== Uncharacterized protein C7orf57 homolog (Gm11992) in Mus musculus ==

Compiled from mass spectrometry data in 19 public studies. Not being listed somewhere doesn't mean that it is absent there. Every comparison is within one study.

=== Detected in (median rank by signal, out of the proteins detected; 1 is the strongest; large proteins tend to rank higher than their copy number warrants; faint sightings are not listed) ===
kidney tubules — #1600 of 6100 (2 studies, 1000 to 2100)
saliva — #1500 of 2700 (1 study)
paw skin — #3000 of 6900 (2 studies)
kidney — #2900 of 6000 (7 studies, 1900 to 3800)
round spermatids — #3200 of 6100 (2 studies, 2900 to 3500)
testis — #3700 of 7200 (2 studies, 3300 to 4000)
glomerulus — #4200 of 7400 (2 studies)
brain — #5200 of 11000 (1 study)

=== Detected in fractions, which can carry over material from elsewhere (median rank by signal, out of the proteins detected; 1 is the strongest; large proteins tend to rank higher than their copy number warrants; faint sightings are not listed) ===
kidney, nuclear extract — #1200 of 7200 (1 study)

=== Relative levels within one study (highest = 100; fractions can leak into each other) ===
kidney 100, liver 43, brain 20

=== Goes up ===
early diplotene vs late pachytene spermatocytes — sorted male germ cells from mouse testis — 2x (n=3)

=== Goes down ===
round spermatids vs late diplotene spermatocytes — sorted male germ cells from mouse testis — 1.7x (n=3)

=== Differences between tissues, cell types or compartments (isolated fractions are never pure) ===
kidney vs brain — Mus musculus — 4.9x higher (n=2)
kidney vs liver, ZT4 — Mus musculus nuclear extract — quantified only in Kidney ZT4 (n=3)
kidney vs liver, ZT7 — Mus musculus nuclear extract — quantified only in Kidney ZT7 (n=3)
kidney vs liver, ZT10 — Mus musculus nuclear extract — 15x higher (n=3)
liver vs brain — Mus musculus — 2.1x higher (n=2)